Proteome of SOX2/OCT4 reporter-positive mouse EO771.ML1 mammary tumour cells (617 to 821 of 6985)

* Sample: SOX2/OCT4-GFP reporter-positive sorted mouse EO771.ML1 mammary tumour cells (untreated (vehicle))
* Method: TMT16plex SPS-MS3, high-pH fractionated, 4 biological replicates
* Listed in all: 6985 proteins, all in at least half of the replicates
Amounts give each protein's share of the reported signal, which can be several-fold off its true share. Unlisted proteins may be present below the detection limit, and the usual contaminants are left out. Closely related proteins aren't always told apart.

symbol,accession,abundance (%)
Ran,Q3ULW0,0.035
Ruvbl2,Q3UXP2,0.034
Ipo4,Q8VI75,0.034
Caprin1,Q60865,0.034
Pcbp2,Q61990,0.034
Ube4b,Q9ES00,0.034
Xpo5,Q924C1,0.034
Htatsf1,Q8BGC0,0.034
Glg1,Q61543,0.034
Rpn1,Q91YQ5,0.034
Slc16a3,Q3TMA0,0.034
Gtf2i,Q3UHU8,0.034
Hells,Q60848,0.034
Atp6v1h,Q8BVE3,0.034
Rab18,Q0PD38,0.034
Ddx27,Q921N6,0.034
Washc2,Q6PGL7,0.034
Mtor,Q9JLN9,0.034
Psme4,Q5SSW2,0.034
Pfkl,P12382,0.034
Ash2l,Q3UJY9,0.034
Sec16a,E9QAT4,0.034
Scrib,Q80U72,0.034
Mdh1,P14152,0.034
Diexf,A0A0R4J114,0.034
Scyl1,R4H4V1,0.034
Prdx6,Q6GT24,0.034
Sart3,Q9JLI8,0.034
Supt6h,Q62383,0.034
Prpf6,Q91YR7,0.034
Stag2,A2AFF6,0.034
Pnpt1,Q3TST0,0.034
Washc5,Q8C2E7,0.034
Clasp1,E9Q6L0,0.034
Hmgcs1,Q8JZK9,0.034
Ptpn23,Q6PB44,0.034
Set,Q3T9S3,0.034
Dnm2,P39054,0.034
Casp3,P70677,0.033
Ddx19a,Q61655,0.033
Eif3l,Q8QZY1,0.033
Ddx17,Q3U741,0.033
Akap9,E9QQ10,0.033
Rps23,Q497E1,0.033
Ctnnd1,P30999,0.033
Fubp1,A0A0G2JGW9,0.033
Nrdc,Q8BHG1,0.033
Pafah1b1,Q5SW18,0.033
Zzef1,E9Q5W5,0.033
Rpl6,P47911,0.033
Fkbp10,Q61576,0.033
Txlna,Q3UD58,0.033
Tomm40,Q9QYA2,0.033
Cast,P51125,0.033
Msh2,Q3TZI5,0.033
Rab10,Q4FJL0,0.033
Tenm4,Q3UHK6,0.033
Lyar,Q08288,0.033
Psmc6,P62334,0.033
Mapk1,Q3UF82,0.033
Wdr3,Q8BHB4,0.033
Ogt,Q8CGY8,0.033
Eif4a3,Q91VC3,0.033
Sars,Q8C483,0.033
Niban2,Q8R1F1,0.033
Capza2,Q5DQJ3,0.033
Atp6v1a,P50516,0.033
Aacs,Q9D2R0,0.033
Eps8,Q3U2Z5,0.033
Ahctf1,Q8CJF7,0.033
Rbm25,B2RY56,0.033
Bcap31,Q61335,0.033
Nop14,Q8R3N1,0.033
Zfp259,Q3TIH8,0.032
Luc7l3,Q5SUF2,0.032
Pfas,Q5SUR0,0.032
Aimp1,Q3UZG4,0.032
Rps9,Q6ZWN5,0.032
Nifk,Q91VE6,0.032
Trip10,Q8CJ53,0.032
Psma5,Q9Z2U1,0.032
Fbl,Q3UJS2,0.032
Ppib,P24369,0.032
Dnaja1,P63037,0.032
Ogdh,Q60597,0.032
Rps18,Q561N5,0.032
Ezr,Q3UXR4,0.032
Plxnb2,B2RXS4,0.032
Ola1,Q3TJF2,0.032
Cd2ap,Q9JLQ0,0.032
Kpna2,Q52L97,0.032
Itga6,Q8CC06,0.032
Baz1a,G3UWZ0,0.032
Fermt2,Q3TLE2,0.032
Anpep,P97449,0.032
Ncaph,Q8C156,0.032
Gphn,A0JNY3,0.032
Cnn2,Q543F3,0.032
Dcps,Q9DAR7,0.032
Cs,Q9CZU6,0.031
Ndufs1,Q91VD9,0.031
Ylpm1,D3YWX2,0.031
Rab5c,P35278,0.031
Rpap3,Q9D706,0.031
Sltm,Q8CH25,0.031
Arid1a,E9QAQ7,0.031
Myo1c,Q9WTI7,0.031
Hnrnpd,Q60668,0.031
Gtf2f2,Q8R0A0,0.031
Ranbp3,A0A3B2WCL5,0.031
Rab7,Q4FJQ0,0.031
Ipo7,Q9EPL8,0.031
Zc3h11a,Q6NZF1,0.031
Usp24,E9PV45,0.031
Atp6v1c1,Q9Z1G3,0.031
Tpt1,P63028,0.031
Utp14a,Q640M1,0.031
Rpn2,Q3U505,0.031
Ilk,O55222,0.031
Nckap1,P28660,0.031
Gak,Q99KY4,0.031
Txnl1,A0A498WGD8,0.031
Ehbp1l1,E9QP49,0.031
Ipo9,E9QKZ2,0.031
Sf1,E9Q4Q2,0.031
Bclaf1,F8WI22,0.031
Nherf1,P70441,0.031
U2af2,P26369,0.031
Man2a1,P27046,0.031
Prkcsh,O08795,0.031
Acadvl,P50544,0.031
Ppp6r3,G5E8R4,0.031
Eif3g,Q9Z1D1,0.031
Rps5,P97461,0.031
Tcea1,Q3UPE0,0.03
Zmynd8,Q3U1M7,0.03
Rpl36,P47964,0.03
Q3U139,Q3U139,0.03
Umps,Q544K9,0.03
Lamp1,Q3TA96,0.03
Lamb1,B9EKB0,0.03
Galnt7,Q80VA0,0.03
Lamc1,F8VQJ3,0.03
Trip11,E9Q512,0.03
Map2k1,Q3TMJ8,0.03
Mat2b,Q99LB6,0.03
Magea13,Q99PA7,0.03
Letm1,Q9Z2I0,0.03
Nsf,P46460,0.03
Psmc4,Q569X4,0.03
Arhgap5,B9EKC3,0.03
Plin3,Q9DBG5,0.03
Mon2,Q80TL7,0.03
Mcm4,P49717,0.03
Ankfy1,Q810B6,0.03
Txnrd1,Q9JMH6,0.03
Lima1,Q9ERG0,0.03
Btf3,Q64152,0.03
Lig1,Q3U4X8,0.03
Dock7,A2A9M5,0.03
Hnrnpll,Q921F4,0.03
Phldb1,E9PWB1,0.03
Pacsin2,Q9WVE8,0.03
Blmh,Q8R016,0.03
Rsf1,E9PWW9,0.03
Capzb,Q3TRH8,0.03
Ppfibp1,Q8C8U0,0.03
Diap1,E9PV41,0.03
Dld,O08749,0.03
Cep55,Q8BT07,0.03
Ltn1,Q6A009,0.03
Sdcbp,Q3UBE4,0.03
Slc25a24,Q8BMD8,0.03
Aifm1,Q9Z0X1,0.03
Zw10,O54692,0.03
Cdv3,Q4VAA2,0.03
Usp8,Q80U87,0.03
Apobr,Q8VBT6,0.03
Thop1,A0A0R4IZY0,0.03
Arcn1,Q5XJY5,0.03
Etfa,Q99LC5,0.029
Dctn2,Q3TPZ5,0.029
Ank3,G5E8K5,0.029
Zc3hav1,D3Z5I1,0.029
Ddx20,Q9JJY4,0.029
Cndp2,Q9D1A2,0.029
Q3UE11,Q3UE11,0.029
Sarnp,Q9D1J3,0.029
Sbno1,B2RRI2,0.029
Srpra,Q9DBG7,0.029
Nap1l1,P28656,0.029
Arfgef1,G3X9K3,0.029
Bsg,P18572,0.029
Aldh1l2,Q8K009,0.029
Phb1,P67778,0.029
Usp4,P35123,0.029
Eif2s3x,Q3UIJ2,0.029
Peak1,Q69Z38,0.029
Psme1,P97371,0.029
Psap,K3W4L3,0.029
Capg,Q3UJ44,0.029
Znfx1,Q8R151,0.029
Ddx42,Q810A7,0.029
Xpnpep1,Q3UE92,0.029
Dhx30,Q99PU8,0.029